Mus musculus Protein CMSS1 (Cmss1)

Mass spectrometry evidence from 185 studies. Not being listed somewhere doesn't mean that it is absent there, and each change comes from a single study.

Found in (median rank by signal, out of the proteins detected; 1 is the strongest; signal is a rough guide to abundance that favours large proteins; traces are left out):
- Neuro-2a cells; rank 1500 of 5200 (4 studies, 1200 to 2500)
- spinal cord stem cell cultures; rank 2200 of 7700 (1 study)
- BV-2 cells; rank 2100 of 6200 (3 studies, 1900 to 3500)
- CGR8 cells; rank 2100 of 6000 (1 study)
- Hoxb8 progenitor cells; rank 1900 of 4800 (1 study)
- pluripotent stem cells; rank 2300 of 7000 (1 study)
- embryo head; rank 2400 of 7400 (1 study)
- E0771 cells; rank 2200 of 6000 (1 study)
- immortalized bone marrow-derived macrophages; rank 2100 of 5400 (2 studies, 1900 to 2300)
- IMG microglial cells; rank 2500 of 7700 (2 studies, 2200 to 2900)
- preCFU-E bone marrow progenitors; rank 1900 of 4400 (1 study)
- CD8+ T cells; rank 2400 of 6700 (11 studies, middle half 1800 to 3200)
- cancer-associated fibroblasts; rank 2200 of 5500 (1 study)
- mammary tumor cells; rank 1600 of 2700 (1 study)
- BMA3.1A7 cells; rank 2300 of 5500 (1 study)
- lymph node T cells; rank 2600 of 7000 (1 study)
- NSC-34 cells; rank 2500 of 6300 (1 study)
- MEF cells; rank 2200 of 5100 (1 study)
- lung adenocarcinoma cells; rank 2400 of 5500 (1 study)
- pre-B cells; rank 1800 of 3100 (1 study)
- preMegE bone marrow progenitors; rank 2100 of 4200 (1 study)
- fibroblasts; rank 2300 of 4800 (1 study)
- Ba/F3 cells; rank 2400 of 5300 (2 studies, 2100 to 2700)
- B16-F10 cells; rank 2800 of 7400 (1 study)
- T cells; rank 2800 of 6800 (2 studies, 2600 to 2900)
- blood progenitor cells; rank 3100 of 8300 (1 study)
- pancreatic epithelial cells; rank 2500 of 5400 (1 study)
- kidney medullary cells; rank 2200 of 4200 (1 study)
- LM3 cells; rank 2700 of 5800 (1 study)
- spermatocytes; rank 3000 of 7000 (1 study)
- cytotoxic T cells; rank 2900 of 6600 (5 studies, 1900 to 3800)
- Th2 cells; rank 3000 of 7200 (2 studies, 2500 to 3500)
- somites; rank 3100 of 7500 (1 study)
- posterior presomitic mesoderm; rank 3100 of 7400 (1 study)
- LLC cells; rank 2700 of 5500 (1 study)
- Th17 cells; rank 2800 of 6000 (1 study)
- embryonic stem cells; rank 2500 of 4900 (22 studies, middle half 1900 to 2800)
- anterior presomitic mesoderm; rank 3200 of 7500 (1 study)
- gastruloids; rank 2600 of 5000 (1 study)
- lung tumor; rank 2500 of 4400 (1 study)
- retinal progenitor cells; rank 2600 of 4700 (1 study)
- NIH-3T3 cells; rank 3000 of 5800 (2 studies, 2700 to 3200)
- RAW264.7 cells; rank 2900 of 5300 (3 studies, 2400 to 3100)
- bone marrow pro/pre-B cells; rank 2600 of 4200 (1 study)
- colon epithelial cells; rank 3100 of 6200 (2 studies, 2400 to 3900)
- Pfa1 cells; rank 2600 of 4100 (1 study)
- embryonic fibroblasts; rank 3300 of 6400 (9 studies, middle half 2400 to 3900)
- CLU177 cells; rank 2600 of 4100 (1 study)
- CD4+ T cells; rank 3500 of 7100 (6 studies, 2500 to 4400)
- AML cells; rank 3100 of 5600 (1 study)
- mini-oocytes; rank 3200 of 6000 (1 study)
- embryo; rank 3200 of 5700 (1 study)
- spermatogonia; rank 3300 of 5900 (2 studies, 2800 to 3700)
- hematopoietic progenitor cells; rank 3500 of 6600 (1 study)
- naive CD8+ T cells; rank 2900 of 4700 (2 studies, 2700 to 3200)
- T-cell blasts; rank 2800 of 4100 (1 study)
- GT1-7 cells; rank 2800 of 4200 (1 study)
- embryonic cerebral cortex; rank 3200 of 5300 (1 study)
- natural killer cells; rank 2900 of 4600 (2 studies, 2900 to 3000)
- pancreatic cancer cells; rank 3700 of 7100 (1 study)
- B cells; rank 3800 of 7500 (1 study)
- head; rank 3400 of 5800 (1 study)
- bEnd.3 cells; rank 3400 of 5600 (1 study)
- muscle stem cells; rank 3500 of 5800 (2 studies, 3100 to 3900)
- MH22a cells; rank 3600 of 6300 (1 study)
- immortalized macrophages; rank 3200 of 4900 (1 study)
- thymus; rank 4100 of 7900 (2 studies, 3800 to 4300)
- spleen; rank 4100 of 7900 (4 studies, 3400 to 5700)
- J774A.1 cells; rank 3600 of 5900 (1 study)
- primary myoblasts; rank 3600 of 6000 (1 study)
- heart left ventricle; rank 3400 of 5100 (1 study)
- mIMCD-3 cells; rank 3200 of 4700 (1 study)
- pancreatic cancer organoids; rank 3400 of 5100 (1 study)
- N9 microglia; rank 3800 of 6300 (1 study)
- retina; rank 4100 of 7300 (3 studies, 2000 to 4500)
- activated B cells; rank 4300 of 7800 (2 studies, 3700 to 4900)
- bone marrow inflammatory monocytes; rank 4000 of 6700 (1 study)
- hepatocytes; rank 4100 of 7100 (2 studies, 3700 to 4500)
- ML-1 cells; rank 4100 of 7000 (1 study)
- B16 cells; rank 3700 of 5600 (1 study)
- AML12 cells; rank 3800 of 5600 (2 studies, 2500 to 5000)
- ovary; rank 4500 of 7900 (1 study)
- Hepa 1-6 cells; rank 4000 of 6100 (2 studies, 2700 to 5300)
- colon epithelium (Mus musculus with Citrobacter rodentium); rank 4200 of 6300 (1 study)
- MIN6 cells; rank 4900 of 8300 (1 study)
- microglia; rank 4600 of 7200 (2 studies, 4200 to 5000)
- testis; rank 5200 of 8900 (2 studies, 4500 to 5900)
- round spermatids; rank 4600 of 7000 (1 study)
- colon; rank 5400 of 9400 (2 studies, 4700 to 6000)
- glomeruli; rank 5500 of 9700 (1 study)
- C2C12 cells; rank 4700 of 7200 (1 study)
- lung; rank 4700 of 7100 (2 studies, 3300 to 6100)
- spinal cord macrophages; rank 5200 of 8400 (1 study)
- liver; rank 5500 of 8900 (3 studies, 5300 to 7100)
- kidney glomerulus; rank 5900 of 8800 (1 study)
- primary neurons; rank 6400 of 9200 (1 study)
- brain; rank 6800 of 9900 (1 study)
- kidney; rank 7300 of 11000 (1 study)

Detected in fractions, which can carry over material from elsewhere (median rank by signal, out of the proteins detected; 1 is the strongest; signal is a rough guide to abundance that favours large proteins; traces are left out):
- embryonic stem cells, chromatin; rank 790 of 6100 (2 studies, 550 to 1000)
- pluripotent stem cells, chromatin; rank 860 of 5600 (1 study)
- embryonic fibroblasts, chromatin gradient fraction 2; rank 520 of 1900 (1 study)
- embryonic stem cells, nucleus; rank 1200 of 6700 (1 study)
- mesothelial cells, membranes; rank 1400 of 6000 (1 study)

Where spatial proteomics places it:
- nucleus, non-chromatin; E14TG2a cells
- cytosol; RAW264.7 cells

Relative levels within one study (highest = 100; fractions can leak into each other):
- BV-2 cells 100, microglia 45, cultured microglia 9
- fractions of neural stem cells: nucleus 100, cytosol 99, whole 45

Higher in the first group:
- 8-cell embryo vs 4-cell embryo — mouse oocytes and preimplantation embryos — 3.7x (n=3)
- LPS + IL-4 stimulation vs naive — primary B cells from mouse lymph nodes, activated in culture — 2.9x (n=3)
- activated vs naive — primary B cells from mouse lymph nodes — 5.5x (n=3)
- LPS and IL-4 (24 h) vs naive — CD19+ B cells sorted from lymph nodes of adult C57BL/6 mice — 2.5x (n=3)
- TLR9 ligand added vs none, in wild-type B cells stimulated with anti-IgM and anti-CD40 — splenic CD23+ B cells from mice, purified and stimulated in vitro — 1.4x (n=4)
- TLR9 ligand added vs none, in Rock1 knockout B cells stimulated with anti-IgM and anti-CD40 — splenic CD23+ B cells from mice, purified and stimulated in vitro — 1.4x (n=4)
- anti-CD40 (40 h) vs naive — B cells purified from lymph nodes of adult C57BL/6 mice — 1.9x (n=3)
- anti-CD40 + IL-4 (40 h) vs naive — B cells purified from lymph nodes of adult C57BL/6 mice — 8.5x (n=3)
- anti-IgM (40 h) vs naive — B cells purified from lymph nodes of adult C57BL/6 mice — 3x (n=3)
- anti-IgM + anti-CD40 (40 h) vs naive — B cells purified from lymph nodes of adult C57BL/6 mice — 3.9x (n=3); this study has 2 more such comparisons
- blastocyst vs full-grown oocyte — blastocysts from C57BL/6J female x PWK/PhJ male mice, cultured in vitro from 8-cell embryos vs full-grown oocytes of C57BL/6J female mice — quantified only in Blastocyst (n=2)
- leukemia with homozygous mutant IL7R vs control pro/pre-B cells — sorted CD45-intermediate B220-intermediate IgM-negative pro- and pre-B cell precursors from bone marrow of mice — 1.5x (n=3)
- CD3/CD28 stimulation for 48 h vs not stimulated, Foxk1 knockout — CD8+ T cells from wild-type mice — 1.7x (n=4)
- ZNG1 mutant vs wild type, both with Beng50 — cultured mouse cells with mutant ZNG1 vs cultured mouse cells with wild-type ZNG1 — 1.7x (n=4)
- CYLD-deficient vs wild-type, day 4 of reprogramming — mouse embryonic fibroblasts and early iPSC colonies during reprogramming with Yamanaka factors — 1.8x (n=3)
- day 3 vs day 0 of reprogramming, wild-type — mouse embryonic fibroblasts and early iPSC colonies during reprogramming with Yamanaka factors — 2.6x (n=3)
- day 3 vs day 0 of reprogramming, CYLD-deficient — mouse embryonic fibroblasts and early iPSC colonies during reprogramming with Yamanaka factors — 2.9x (n=3)
- 72 h of epiblast-like cell induction vs untreated — mouse embryonic stem cells (E14TG2a) differentiated towards epiblast-like cells — 1.7x (n=4)
- serum/LIF steady state vs 2iL ground state — mouse E14Tg2a embryonic stem cells — 2.1x (n=3)
- epiblast-like stem cells (72 h) vs 2iL ground state — mouse E14Tg2a embryonic stem cells — 1.8x (n=3)
- 2iL to serum/LIF for 3 days vs 2iL — mouse E14Tg2a embryonic stem cells — 2.3x (n=3)
- 2iL to serum/LIF for 7 days vs 2iL — mouse E14Tg2a embryonic stem cells — 1.7x (n=3); this study has 2 more such comparisons
- wild-type Citrobacter rodentium infection vs uninfected — intestinal epithelial cells isolated from the colon of mice — 1.6x (n=2)
- liver-specific Lonp1 knockout vs wild type — liver of mice — 3.9x (n=3)
- valinomycin vs vehicle — mouse NIH-3T3 fibroblasts — quantified only in Valinomycin (n=3)
- siRNA knockdown vs negative control siRNA — cultured NG2-positive pericytes from mouse skin — 2.3x (n=3)
- round spermatids vs late diplotene spermatocytes — sorted male germ cells from mouse testis — 1.5x (n=3)
- IL-1β and IL-23 (psoriatic) vs IL-7 alone (homeostatic) — in vitro-expanded IL-17-producing γδ T cells from mouse lymph nodes — 1.7x (n=12)

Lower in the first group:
- Compound 27 Elovl1 inhibitor (5 days) vs vehicle — cytoplasmic fraction of bone marrow cells from INR leukemic mice co-cultured with bone marrow endothelial cells — 1.9x (n=3)
- C. rodentium-attached vs non-attached cells, wild-type infection at 6 dpi — EpCAM+ colonic epithelial cells sorted from distal colon of C57BL/6 mice — 1.9x (n=3)
- C. rodentium-attached vs non-attached cells, CRM12 infection at 6 dpi — EpCAM+ colonic epithelial cells sorted from distal colon of C57BL/6 mice — 2x (n=3)
- oxaliplatin (25 uM, 48 h) vs vehicle — cultured dorsal root ganglion explants of adult wild-type mice — quantified only in Vehicle (n=4)
- 2i + LIF medium vs serum + LIF medium — chromatin purified by SPACE from 46C mouse embryonic stem cells — 2.9x (n=2)
- 2i + LIF medium vs serum + LIF medium — 46C mouse embryonic stem cells — 1.6x (n=2)
- day 4 neutrophils vs day 0 progenitors, control cells — neutrophils differentiated from mouse Hoxb8 cells for 4 days vs mouse Hoxb8 cell-derived progenitors, before differentiation — 3.6x (n=3)
- Pam3CSK4 (100 ng/mL, 6 h) vs untreated — immortalized bone-marrow-derived macrophages from mice — 2.3x (n=3)
- extracellular Kdo2-lipid A (1 ng/mL, 24 h) vs untreated — immortalized bone-marrow-derived macrophages from mice — 1.8x (n=3)
- transfected Kdo2-lipid A (1 ng/mL, 24 h) vs untreated — immortalized bone-marrow-derived macrophages from mice — 2.4x (n=3)
- Pam3CSK4 priming then transfected Kdo2-lipid A vs untreated — immortalized bone-marrow-derived macrophages from mice — 2.5x (n=3)
- Pam3CSK4 priming then transfected lipid IVa vs untreated — immortalized bone-marrow-derived macrophages from mice — 2.5x (n=3)
- differentiated enterocyte-like state (Wnt inhibition with IWP-2) vs crypt-like state (Wnt stimulation with CHIR99021) — mini-gut organoids grown from mouse Lgr5+ intestinal stem cells in Matrigel — 2x (n=3)
- differentiated (Wnt inhibition, IWP-2) vs crypt-like (Wnt stimulation, CHIR99021) — mini-gut organoids grown in Matrigel from mouse Lgr5+ intestinal stem cells — 2x (n=3)
- 4 weeks vs 1 week of age — kidney of C57BL/6J mice — 2x (n=10)
- hepatocyte Tsc1 knockout with RagA GTP vs wild type — livers of adult female mice after 24 h fasting — 1.3x (n=4)
- GCN2iB vs DMSO, in normal arginine medium — mouse MBEC4 brain microvascular endothelial cells — 1.6x (n=3)
- zygotene vs leptotene spermatocytes — sorted male germ cells from mouse testis — 1.8x (n=3)
- 4 weeks vs 1 week of age — spleen of C57BL/6J mice — 1.7x (n=10)

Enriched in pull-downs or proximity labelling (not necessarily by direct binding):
- FUS pull-down vs control pull-down — affinity pull-downs from cultured mouse cells — 11x (n=4)
- FLAG-Eif4a2 isoform 1 pull-down vs empty FLAG vector — anti-FLAG pull-downs from Eif4a2-knockout mouse embryonic stem cells — quantified only in Eif4a2 iso1 (n=3)
- EU-labelled vs no-EU control, 0 h of NANOG degradation — EU-RNA click-chemistry pull-downs from mouse embryonic stem cells — quantified only in EU 0 h (n=3)
- EU-labelled vs no-EU control, 2 h of NANOG degradation — EU-RNA click-chemistry pull-downs from mouse embryonic stem cells — quantified only in EU 2 h (n=3)
- wild-type SFPQ pull-down vs empty vector — co-immunoprecipitations from mouse N2A cells expressing HA-tagged human SFPQ variants or empty vector — 2.7x (n=4)
- altSFPQ pull-down vs empty vector — co-immunoprecipitations from mouse N2A cells expressing HA-tagged human SFPQ variants or empty vector — 2.1x (n=4)

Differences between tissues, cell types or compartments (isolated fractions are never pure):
- nucleus vs whole cell input — mouse neural stem cells — 1.9x higher (n=4)

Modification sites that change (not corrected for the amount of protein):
- S76 phosphorylation (Q9CZT6): Fgfr2 lacking exon 18 overexpression vs GFP — mouse NMuMG mammary epithelial cells stably expressing the indicated construct — quantified only in GFP control (n=4)